Proteins co-purifying with GFP-tagged metacaspase 3 from drought-stressed Arabidopsis thaliana plants

Metacaspases are plant cysteine proteases distantly related to animal caspases that cleave after arginine or lysine residues. Three-week-old plants overexpressing Arabidopsis metacaspase 3 (AtMC3) fused to GFP were deprived of water for 5 days, then extracted, and the fusion protein was captured with anti-GFP magnetic beads. Wild-type plants given the same drought treatment, lacking any GFP fusion, provided the background pull-down.

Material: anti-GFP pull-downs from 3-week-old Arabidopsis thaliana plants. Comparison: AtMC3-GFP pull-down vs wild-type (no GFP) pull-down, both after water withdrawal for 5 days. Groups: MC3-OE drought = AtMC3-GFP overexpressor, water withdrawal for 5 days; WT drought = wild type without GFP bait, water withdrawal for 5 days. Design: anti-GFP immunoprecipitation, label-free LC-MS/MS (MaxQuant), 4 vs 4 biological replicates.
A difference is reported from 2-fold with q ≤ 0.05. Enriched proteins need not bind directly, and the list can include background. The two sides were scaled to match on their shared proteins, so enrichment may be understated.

Of 747 proteins tested, 79 were enriched.

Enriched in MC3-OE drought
AMC3 (Metacaspase-3): 380x, q=9e-05; CLPD (Chaperone protein ClpD, chloroplastic): 38x, q=0.02; AHA11 (ATPase 11, plasma membrane-type): 33x, q=0.009; TOC159 (Translocase of chloroplast 159, chloroplastic): 27x, q=0.009; ACD321 (Alpha-crystallin domain 32.1): 25x, q=0.009; MEC18.18 (Aha1 domain-containing protein): 21x, q=0.02; RPT3 (26S proteasome regulatory subunit 6B homolog): 21x, q=0.009; TRN1 (Transportin-1): 19x, q=0.02; ABCG36 (ABC transporter G family member 36): 18x, q=0.01; NAD9 (NADH dehydrogenase [ubiquinone] iron-sulfur protein 3): 18x, q=0.02; AHA2 (ATPase 2, plasma membrane-type): 17x, q=0.04; SUS1 (Sucrose synthase 1): 17x, q=0.02; CAS (Exportin-2): 17x, q=0.03; XI-K (Myosin-17): 16x, q=0.009; ASP2 (Aspartate aminotransferase, cytoplasmic isozyme 1): 15x, q=0.02; HCF244 (Protein HIGH CHLOROPHYLL FLUORESCENCE PHENOTYPE 244, chloroplastic): 15x, q=0.02; RPT4B/RPT4A (26S proteasome regulatory subunit S10B homolog B): 14x, q=0.02; VHA-B2 (V-type proton ATPase subunit B2): 14x, q=0.04; OSCA3.1 (Hyperosmolality-gated Ca2+ permeable channel 3.1): 14x, q=0.02; RPP8L4 (Probable disease resistance RPP8-like protein 4): 13x, q=0.02; KETCH1 (ARM repeat superfamily protein): 13x, q=0.02; At4g31490/At4g31480 (Coatomer subunit beta-2): 12x, q=0.01; At2g21390 (Coatomer subunit alpha-2): 12x, q=0.02; OEP163 (Outer envelope pore protein 16-3, chloroplastic/mitochondrial): 11x, q=0.02; RPT2A/RPT2B (26S proteasome regulatory subunit 4 homolog A): 11x, q=0.02; P5CSB (Delta-1-pyrroline-5-carboxylate synthase B): 11x, q=0.03; CML13 (Probable calcium-binding protein CML13): 11x, q=0.03; RPN1A (26S proteasome non-ATPase regulatory subunit 2 homolog A): 11x, q=0.02; RPT6A/RPT6B (26S proteasome regulatory subunit 8 homolog A): 10x, q=0.02; VHA-F (V-type proton ATPase subunit F): 9.1x, q=0.04.
PP2AA3 (Serine/threonine-protein phosphatase 2A 65 kDa regulatory subunit A gamma isoform): 8.6x, q=0.03; RPT5A/RPT5B (26S proteasome regulatory subunit 6A homolog A): 8.3x, q=0.01; FTSH5/FTSH1 (ATP-dependent zinc metalloprotease FTSH 5, chloroplastic): 8.3x, q=0.04; SPP2 (Probable sucrose-phosphatase 2): 8.2x, q=0.01; PIP2-2 (Aquaporin PIP2-2): 7.6x, q=0.04; At1g52360/At3g15980 (Coatomer subunit beta'-2): 7.6x, q=0.03; LEA26 (At2g44060): 7.4x, q=0.01; PIP1-3 (Aquaporin PIP1-3): 7.4x, q=0.05; PIP1.4 (Probable aquaporin PIP1-4): 7x, q=0.04; ATP4 (ATP synthase protein MI25): 7x, q=0.04; RPT1A (26S proteasome regulatory subunit 7 homolog A): 6.9x, q=0.04; CPN60 (Chaperonin CPN60, mitochondrial): 6.8x, q=0.02; ndhH (NAD(P)H-quinone oxidoreductase subunit H, chloroplastic): 6.7x, q=0.02; RAN1/RAN3/RAN2 (GTP-binding nuclear protein Ran-1): 6.7x, q=0.03; BETAB-AD (Beta-adaptin-like protein B): 6.7x, q=0.04; THFS (Formate--tetrahydrofolate ligase): 6.1x, q=0.03; psaA (Photosystem I P700 chlorophyll a apoprotein A1): 6x, q=0.02; CHC1 (Clathrin heavy chain 1): 5.9x, q=0.04; PHS2 (Alpha-glucan phosphorylase 2, cytosolic): 5.9x, q=0.04; RPSaA (Small ribosomal subunit protein uS2z): 5.8x, q=0.04; EIF4A1/TIF4A-3 (Eukaryotic initiation factor 4A-1): 5.5x, q=0.02; AHA1 (ATPase 1, plasma membrane-type): 5.5x, q=0.04; BCA4 (Beta carbonic anhydrase 4): 5.5x, q=0.05; FTSZ2-1 (Cell division protein FtsZ homolog 2-1, chloroplastic): 5.5x, q=0.05; PIP2-6 (Probable aquaporin PIP2-6): 5.4x, q=0.05; HSP70-10 (Heat shock 70 kDa protein 10, mitochondrial): 5.2x, q=0.04; HSP70-2/HSP70-18 (Heat shock 70 kDa protein 2): 5.1x, q=0.02; PIP1-1 (Aquaporin PIP1-1): 5.1x, q=0.04; TUBB6 (Tubulin beta-6 chain): 5x, q=0.04; DTC (Mitochondrial dicarboxylate/tricarboxylate transporter DTC): 4.7x, q=0.02.
DGR2 (Protein DUF642 L-GALACTONO-1,4-LACTONE-RESPONSIVE GENE 2): 4.7x, q=0.04; ATPC (ATP synthase subunit gamma, mitochondrial): 4.4x, q=0.04; At1g70730 (Probable phosphoglucomutase, cytoplasmic 2): 4.4x, q=0.05; At1g23190 (Probable phosphoglucomutase, cytoplasmic 1): 4x, q=0.04; psbD (Photosystem II D2 protein): 4x, q=0.05; accD (Acetyl-coenzyme A carboxylase carboxyl transferase subunit beta, chloroplastic): 3.8x, q=0.05; OEP161 (Outer envelope pore protein 16-1, chloroplastic): 3.8x, q=0.03; PSB33 (Rieske (2Fe-2S) domain-containing protein): 3.6x, q=0.04; CLPC1/CLPC2 (Chaperone protein ClpC1, chloroplastic): 3.3x, q=0.04; TUBB4 (Tubulin beta-4 chain): 3.2x, q=0.04; BOU (Mitochondrial carnitine/acylcarnitine carrier-like protein): 3.2x, q=0.04; TUBB5 (Tubulin beta-5 chain): 3.1x, q=0.04; LOS1 (Elongation factor 2): 2.9x, q=0.05.

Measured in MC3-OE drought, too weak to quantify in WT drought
ILA (Protein ILITYHIA): 4/4 replicates; OXR5 (TLD-domain containing nucleolar protein): 4/4 replicates; CRD1 (Magnesium-protoporphyrin IX monomethyl ester [oxidative] cyclase, chloroplastic): 4/4 replicates; ycf3 (Photosystem I assembly protein Ycf3): 4/4 replicates; UXS2/UXS4 (UDP-glucuronic acid decarboxylase 2): 4/4 replicates; KOC1 (Protein KINASE OF THE OUTER CHLOROPLAST MEMBRANE 1): 4/4 replicates.

Proteasome regulatory particle subunits (RPT2A, RPT3, RPT4B, RPT6A, RPN1A) are prominent among the enriched proteins, together with plasma membrane H+-ATPases AHA2 and AHA11, coatomer subunits and the nuclear transport receptors transportin-1 and exportin-2. The control lacks a free-GFP bait, so GFP- or bead-binding proteins and effects of overexpression are not excluded.